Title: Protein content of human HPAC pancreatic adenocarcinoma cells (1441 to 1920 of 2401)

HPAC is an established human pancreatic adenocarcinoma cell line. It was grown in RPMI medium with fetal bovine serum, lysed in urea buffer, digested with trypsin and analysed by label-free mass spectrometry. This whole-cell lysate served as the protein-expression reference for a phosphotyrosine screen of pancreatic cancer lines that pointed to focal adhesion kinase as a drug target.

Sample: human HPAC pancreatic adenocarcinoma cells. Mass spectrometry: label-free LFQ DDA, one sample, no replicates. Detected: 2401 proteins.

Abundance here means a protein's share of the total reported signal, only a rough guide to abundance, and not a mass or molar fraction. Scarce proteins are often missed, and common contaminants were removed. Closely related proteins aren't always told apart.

rank	gene	accession	abundance (ppm)
1441	KGD4	P82909	49
1442	SRSF9	Q13242	49
1443	NUP62	P37198	49
1444	CALD1	Q05682	49
1445	YLPM1	P49750	49
1446	TSFM	P43897	49
1447	AKR1C3	P42330	49
1448	NSDHL	Q15738	49
1449	SNX1	Q13596	48
1450	PDCD4	Q53EL6	48
1451	PMPCB	O75439	48
1452	ITGBL1	O95965	48
1453	COX17	Q14061	48
1454	UBTF	P17480	48
1455	NAPRT	Q6XQN6	48
1456	DNAJC7	Q99615	48
1457	GORASP2	Q9H8Y8	48
1458	SRP54	P61011	48
1459	DDX19A	Q9NUU7	47
1460	RAI14	Q9P0K7	47
1461	NDUFV1	P49821	47
1462	EIF1AX/EIF1AY	P47813	47
1463	GAR1	Q9NY12	47
1464	TST	Q16762	47
1465	MRTO4	Q9UKD2	47
1466	ENOPH1	Q9UHY7	47
1467	CZIB	Q9NWV4	47
1468	RFC2	P35250	47
1469	HM13	Q8TCT9	47
1470	NCAPH	Q15003	46
1471	LSM4	Q9Y4Z0	46
1472	DRG1	Q9Y295	46
1473	TAX1BP3	O14907	46
1474	TOMM20	Q15388	46
1475	DKK1	O94907	46
1476	MCU	Q8NE86	46
1477	PPP1R7	Q15435	46
1478	CBX5	P45973	46
1479	TPD52	P55327	46
1480	DYNLT1	P63172	46
1481	LSM3	P62310	46
1482	OASL	Q15646	45
1483	MRPL15	Q9P015	45
1484	RHEB	Q15382	45
1485	PUS7	Q96PZ0	45
1486	SNW1	Q13573	45
1487	YTHDF3	Q7Z739	45
1488	ECI1	P42126	45
1489	NECAP2	Q9NVZ3	45
1490	FAM83H	Q6ZRV2	45
1491	POLD1	P28340	45
1492	SEC11A	P67812	45
1493	ABCD3	P28288	45
1494	SNX3	O60493	45
1495	SP100	P23497	44
1496	MTHFD1L	Q6UB35	44
1497	PLCB3	Q01970	44
1498	PLAUR	Q03405	44
1499	TUBG1/TUBG2	P23258	44
1500	MEMO1	Q9Y316	44
1501	CRK	P46108	44
1502	COPS5	Q92905	44
1503	MCTS1	Q9ULC4	44
1504	METAP2	P50579	43
1505	SPCS2	Q15005	43
1506	GET3	O43681	43
1507	SLC7A5	Q01650	43
1508	ALDOC	P09972	43
1509	ZMPSTE24	O75844	43
1510	PTP4A2	Q12974	43
1511	LUC7L3	O95232	43
1512	ABCF2	Q9UG63	43
1513	PGRMC1	O00264	43
1514	RRP12	Q5JTH9	43
1515	UHRF1	Q96T88	43
1516	PRPS2	P11908	43
1517	SRPRA	P08240	42
1518	TMEM165	Q9HC07	42
1519	PCYOX1	Q9UHG3	42
1520	SH3GLB2	Q9NR46	42
1521	SUSD2	Q9UGT4	42
1522	PLAA	Q9Y263	42
1523	PNPO	Q9NVS9	42
1524	DFFA	O00273	42
1525	LSM8	O95777	42
1526	TNFAIP2	Q03169	42
1527	SAMD9	Q5K651	42
1528	ITPK1	Q13572	42
1529	GLUL	P15104	42
1530	NUP214	P35658	42
1531	TRIP10	Q15642	42
1532	ACOT9	Q9Y305	42
1533	EXOC4	Q96A65	42
1534	MYBBP1A	Q9BQG0	42
1535	CTSC	P53634	42
1536	CSTF1	Q05048	42
1537	SEPTIN10	Q9P0V9	42
1538	PRKCI	P41743	42
1539	NDUFS6	O75380	42
1540	UFD1	Q92890	41
1541	CSTF2	P33240	41
1542	LIG1	P18858	41
1543	RAVER1	Q8IY67	41
1544	ZC3H15	Q8WU90	41
1545	FAM162A	Q96A26	41
1546	MRPL1	Q9BYD6	41
1547	PHF6	Q8IWS0	41
1548	SEC23IP	Q9Y6Y8	41
1549	SCRIB	Q14160	41
1550	MTA2	O94776	41
1551	HMGN3	Q15651	41
1552	IVD	P26440	41
1553	PPME1	Q9Y570	41
1554	ACBD3	Q9H3P7	41
1555	TRA2A	Q13595	41
1556	POFUT1	Q9H488	41
1557	CNP	P09543	41
1558	DENR	O43583	41
1559	ICAM1	P05362	41
1560	OGFR	Q9NZT2	41
1561	SART3	Q15020	41
1562	LACTB2	Q53H82	41
1563	ZFR	Q96KR1	41
1564	BOP1	Q14137	41
1565	SART1	O43290	40
1566	TRIO	O75962	40
1567	PDCD10	Q9BUL8	40
1568	ANLN	Q9NQW6	40
1569	RER1	O15258	40
1570	SDF2L1	Q9HCN8	40
1571	MOV10	Q9HCE1	40
1572	SEC23B	Q15437	40
1573	CIRBP	Q14011	40
1574	PGAM5	Q96HS1	40
1575	DDX60	Q8IY21	40
1576	SPTLC2	O15270	39
1577	FAM114A1	Q8IWE2	39
1578	DAP3	P51398	39
1579	MPST	P25325	39
1580	SBDS	Q9Y3A5	39
1581	HGS	O14964	39
1582	BCAT2	O15382	39
1583	ITPA	Q9BY32	39
1584	DDX47	Q9H0S4	39
1585	RO60	P10155	39
1586	PAPSS2	O95340	39
1587	SSR1	P43307	39
1588	SARS2	Q9NP81	39
1589	LAMA5	O15230	39
1590	SMCHD1	A6NHR9	39
1591	NDUFA9	Q16795	39
1592	PTRH2	Q9Y3E5	39
1593	TIPRL	O75663	39
1594	IQGAP3	Q86VI3	38
1595	FKBP10	Q96AY3	38
1596	RELA	Q04206	38
1597	TBCD	Q9BTW9	38
1598	RGS10	O43665	38
1599	CPSF7	Q8N684	38
1600	VTA1	Q9NP79	38
1601	ERBIN	Q96RT1	38
1602	AFAP1L2	Q8N4X5	38
1603	GOLGA3	Q08378	38
1604	MYCBP	Q99417	38
1605	CYP2S1	Q96SQ9	38
1606	NRBP1	Q9UHY1	38
1607	CST3	P01034	38
1608	TIGAR	Q9NQ88	38
1609	MPRIP	Q6WCQ1	38
1610	VPS13D	Q5THJ4	38
1611	SUMF2	Q8NBJ7	38
1612	TIMM50	Q3ZCQ8	38
1613	ACSF2	Q96CM8	38
1614	NDUFS3	O75489	38
1615	NUP98	P52948	38
1616	PREP	P48147	38
1617	CASP6	P55212	38
1618	PLPBP	O94903	38
1619	COASY	Q13057	38
1620	STAT6	P42226	38
1621	TIMM13	Q9Y5L4	37
1622	ST14	Q9Y5Y6	37
1623	CAVIN3	Q969G5	37
1624	LUZP1	Q86V48	37
1625	NUDCD2	Q8WVJ2	37
1626	CRKL	P46109	37
1627	LRRC20	Q8TCA0	37
1628	GCLC	P48506	37
1629	SEPHS1	P49903	37
1630	STRN3	Q13033	37
1631	BCAM	P50895	37
1632	OAS1	P00973	37
1633	ERMP1	Q7Z2K6	37
1634	WDR4	P57081	37
1635	DDX27	Q96GQ7	37
1636	DHCR7	Q9UBM7	37
1637	SEPTIN8	Q92599	37
1638	NUP153	P49790	37
1639	BAG3	O95817	37
1640	RHPN2	Q8IUC4	36
1641	APOL2	Q9BQE5	36
1642	CKMT1A	P12532	36
1643	PRPSAP1	Q14558	36
1644	DUSP3	P51452	36
1645	NEK7	Q8TDX7	36
1646	SEC16A	O15027	36
1647	INTS3	Q68E01	36
1648	ACSL4	O60488	36
1649	SH2D4A	Q9H788	36
1650	ABHD14B	Q96IU4	36
1651	GMPPB	Q9Y5P6	36
1652	OSTF1	Q92882	36
1653	AIFM1	O95831	36
1654	MCMBP	Q9BTE3	35
1655	SNX12	Q9UMY4	35
1656	LARP4	Q71RC2	35
1657	CCAR1	Q8IX12	35
1658	HEBP2	Q9Y5Z4	35
1659	HDAC2	Q92769	35
1660	CELF1	Q92879	35
1661	MPHOSPH10	O00566	35
1662	NHERF2	Q15599	35
1663	DIS3	Q9Y2L1	35
1664	UFM1	P61960	35
1665	YAP1	P46937	35
1666	SAP18	O00422	35
1667	ILKAP	Q9H0C8	35
1668	POLDIP3	Q9BY77	35
1669	TTC19	Q6DKK2	35
1670	TIMM9	Q9Y5J7	35
1671	WDR82	Q6UXN9	35
1672	UQCRFS1/UQCRFS1P1	P47985	35
1673	UBXN1	Q04323	35
1674	TMA7	Q9Y2S6	34
1675	NHP2	Q9NX24	34
1676	RRS1	Q15050	34
1677	PDS5A	Q29RF7	34
1678	ABCF1	Q8NE71	34
1679	HDHD5	Q9BXW7	34
1680	CDK2	P24941	34
1681	SH3GLB1	Q9Y371	34
1682	SLC25A11	Q02978	34
1683	IDH3B	O43837	34
1684	GBP1	P32455	34
1685	CUL1	Q13616	34
1686	SAMM50	Q9Y512	34
1687	UQCR10	Q9UDW1	34
1688	USP10	Q14694	34
1689	UBE2S	Q16763	34
1690	PMM2	O15305	34
1691	IFIT5	Q13325	33
1692	EML4	Q9HC35	33
1693	ALDH1B1	P30837	33
1694	PYCR3	Q53H96	33
1695	LRRC40	Q9H9A6	33
1696	NCOA5	Q9HCD5	33
1697	USP7	Q93009	33
1698	STRN	O43815	33
1699	PTTG1IP	P53801	33
1700	AP2S1	P53680	33
1701	SLC16A1	P53985	33
1702	EEA1	Q15075	33
1703	ARL6IP5	O75915	33
1704	RAD50	Q92878	33
1705	CYCS	P99999	33
1706	GFM1	Q96RP9	33
1707	GOLPH3	Q9H4A6	33
1708	EMG1	Q92979	33
1709	GGA1	Q9UJY5	33
1710	CST1/CST4	P01037	33
1711	ACY1	Q03154	33
1712	CHMP5	Q9NZZ3	33
1713	ASS1	P00966	33
1714	UNC45A	Q9H3U1	33
1715	ATP6V1E1	P36543	33
1716	CPT2	P23786	33
1717	PTCD1	O75127	33
1718	SCFD1	Q8WVM8	33
1719	PTPA	Q15257	32
1720	PYM1	Q9BRP8	32
1721	DHFR	P00374	32
1722	HDGFL2	Q7Z4V5	32
1723	SMNDC1	O75940	32
1724	RFC3	P40938	32
1725	NFKB1	P19838	32
1726	OCLN	Q16625	32
1727	DHX30	Q7L2E3	32
1728	HSD17B11	Q8NBQ5	32
1729	BLMH	Q13867	32
1730	APPL1	Q9UKG1	32
1731	SPTBN2	O15020	32
1732	POLR2B	P30876	32
1733	TTC9C	Q8N5M4	32
1734	TNS4	Q8IZW8	32
1735	RALA	P11233	32
1736	OSBPL3	Q9H4L5	32
1737	NUFIP2	Q7Z417	32
1738	ERLIN2	O94905	32
1739	CPT1A	P50416	32
1740	NPM3	O75607	31
1741	MLEC	Q14165	31
1742	CSRP2	Q16527	31
1743	RAB3GAP2	Q9H2M9	31
1744	PTGES2	Q9H7Z7	31
1745	CUL3	Q13618	31
1746	TUBGCP3	Q96CW5	31
1747	AIF1L	Q9BQI0	31
1748	PSMD9	O00233	31
1749	ATP6V1C1	P21283	31
1750	DHRS7	Q9Y394	31
1751	MRPL17	Q9NRX2	31
1752	DCPS	Q96C86	31
1753	PBK	Q96KB5	31
1754	FIP1L1	Q6UN15	31
1755	RALB	P11234	31
1756	PMPCA	Q10713	31
1757	SCCPDH	Q8NBX0	31
1758	MAL2	Q969L2	31
1759	ATP5MG	O75964	31
1760	UROD	P06132	30
1761	CHTOP	Q9Y3Y2	30
1762	GNG5	P63218	30
1763	PPP2R5D	Q14738	30
1764	HP1BP3	Q5SSJ5	30
1765	TPX2	Q9ULW0	30
1766	PPP1CC	P36873	30
1767	WDR5	P61964	30
1768	NTMT1	Q9BV86	30
1769	TRMT112	Q9UI30	30
1770	NUP160	Q12769	30
1771	FAM107B	Q9H098	30
1772	FAM98B	Q52LJ0	30
1773	GBA1	P04062	30
1774	RSU1	Q15404	30
1775	IFIT2	P09913	30
1776	GNS	P15586	30
1777	DNMT1	P26358	30
1778	ARHGEF16	Q5VV41	30
1779	NOC2L	Q9Y3T9	30
1780	RANBP3	Q9H6Z4	30
1781	SRGAP2/SRGAP2C	O75044	30
1782	SH3BGRL	O75368	30
1783	PPP1R8	Q12972	30
1784	XRCC1	P18887	30
1785	TSPAN1	O60635	30
1786	UBLCP1	Q8WVY7	30
1787	HEATR1	Q9H583	30
1788	NDUFAF2	Q8N183	30
1789	NDUFB9	Q9Y6M9	29
1790	ARL1	P40616	29
1791	ADGRE5	P48960	29
1792	U2SURP	O15042	29
1793	MMS19	Q96T76	29
1794	GBP2	P32456	29
1795	FERMT1	Q9BQL6	29
1796	FAHD2A/FAHD2B	Q96GK7	29
1797	ACSL1	P33121	29
1798	TBRG4	Q969Z0	29
1799	CYP51A1	Q16850	29
1800	CERS2	Q96G23	29
1801	PDCD11	Q14690	29
1802	ME1	P48163	29
1803	QDPR	P09417	29
1804	USP9X	Q93008	29
1805	ADI1	Q9BV57	28
1806	ADD3	Q9UEY8	28
1807	TSG101	Q99816	28
1808	RUFY1	Q96T51	28
1809	NDUFV2	P19404	28
1810	PVR	P15151	28
1811	GMDS	O60547	28
1812	RAP2B/RAP2A	P61225	28
1813	CISD2	Q8N5K1	28
1814	PBDC1	Q9BVG4	28
1815	STX7	O15400	28
1816	MOGS	Q13724	28
1817	HIBADH	P31937	28
1818	PRKRA	O75569	28
1819	SMARCC1	Q92922	28
1820	TBL3	Q12788	28
1821	GCA	P28676	28
1822	ARL3	P36405	28
1823	SH3BGRL2	Q9UJC5	28
1824	SLFN5	Q08AF3	28
1825	SNX5	Q9Y5X3	28
1826	CTNNBL1	Q8WYA6	27
1827	SUPT6H	Q7KZ85	27
1828	TIMM44	O43615	27
1829	TNPO3	Q9Y5L0	27
1830	NPTN	Q9Y639	27
1831	RPE	Q96AT9	27
1832	PIN1	Q13526	27
1833	CMAS	Q8NFW8	27
1834	RCN2	Q14257	27
1835	TRIM47	Q96LD4	27
1836	ARFGEF2	Q9Y6D5	27
1837	ZC3H14	Q6PJT7	27
1838	LSS	P48449	27
1839	PAPOLA	P51003	27
1840	HRAS	P01112	27
1841	NCLN	Q969V3	27
1842	NUCB2	P80303	27
1843	PRAG1	Q86YV5	27
1844	CUL2	Q13617	27
1845	SMAD3/SMAD2	P84022	27
1846	POR	P16435	27
1847	IRGQ	Q8WZA9	27
1848	NUP210	Q8TEM1	27
1849	SUCLA2	Q9P2R7	27
1850	ZW10	O43264	27
1851	AP1M2	Q9Y6Q5	27
1852	ATP5MK	Q96IX5	27
1853	PLRG1	O43660	27
1854	EMD	P50402	27
1855	HERC5	Q9UII4	27
1856	NUP133	Q8WUM0	26
1857	CDK5	Q00535	26
1858	MVD	P53602	26
1859	SCD	O00767	26
1860	PSMD10	O75832	26
1861	OGT	O15294	26
1862	ABI1	Q8IZP0	26
1863	GLB1	P16278	26
1864	WASHC5	Q12768	26
1865	SHTN1	A0MZ66	26
1866	GCSH	P23434	26
1867	WASF2	Q9Y6W5	26
1868	QNG1	Q5T6V5	26
1869	PPP4R2	Q9NY27	26
1870	MYO1E	Q12965	26
1871	TGFB2	P61812	26
1872	NDRG3	Q9UGV2	26
1873	LGMN	Q99538	26
1874	CUL4A	Q13619	26
1875	TMCO1	Q9UM00	25
1876	PGP	A6NDG6	25
1877	PPIL3	Q9H2H8	25
1878	DOCK5	Q9H7D0	25
1879	RAD21	O60216	25
1880	KIF13B	Q9NQT8	25
1881	VCAN	P13611	25
1882	EMC1	Q8N766	25
1883	NHSL3	Q9P206	25
1884	GGH	Q92820	25
1885	TRMT6	Q9UJA5	25
1886	CASK	O14936	25
1887	HMGB3	O15347	25
1888	ARHGAP29	Q52LW3	25
1889	CASP3	P42574	25
1890	REEP5	Q00765	25
1891	PSMF1	Q92530	25
1892	MBOAT7	Q96N66	25
1893	NUP107	P57740	25
1894	PARVA	Q9NVD7	25
1895	BCAR1	P56945	25
1896	STRN4	Q9NRL3	25
1897	CEBPZ	Q03701	25
1898	PTK2	Q05397	25
1899	AFG3L2	Q9Y4W6	25
1900	GBF1	Q92538	24
1901	SMARCB1	Q12824	24
1902	CHMP4A	E9PSI1	24
1903	STX12	Q86Y82	24
1904	MRPS27	Q92552	24
1905	TRMT10C	Q7L0Y3	24
1906	PFAS	O15067	24
1907	CCDC47	Q96A33	24
1908	HMGA2	P52926	24
1909	SON	P18583	24
1910	HK2	P52789	24
1911	OAS3	Q9Y6K5	24
1912	MAVS	Q7Z434	24
1913	NIBAN1	Q9BZQ8	24
1914	DR1	Q01658	24
1915	IMPA1	P29218	24
1916	NUP58	Q9BVL2	24
1917	DPP9	Q86TI2	24
1918	DNAAF5	Q86Y56	24
1919	RDH11	Q8TC12	24
1920	NUP35	Q8NFH5	24